Zea mays ZEAMMB73_Zm00001d021789 SH3 domain-containing protein [A0A1D6IFM2]

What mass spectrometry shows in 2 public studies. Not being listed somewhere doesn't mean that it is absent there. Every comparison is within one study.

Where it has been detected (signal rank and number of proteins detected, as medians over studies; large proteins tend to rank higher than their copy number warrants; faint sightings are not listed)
embryo; #440 of 1400 (1 study)
root; #960 of 2200 (1 study)
callus; #990 of 1400 (1 study)

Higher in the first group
mature embryo vs immature embryo — mature zygotic embryos of maize Tuxpeño VS-535 vs immature zygotic embryos of maize Tuxpeño VS-535 — 5.4-fold (n=3)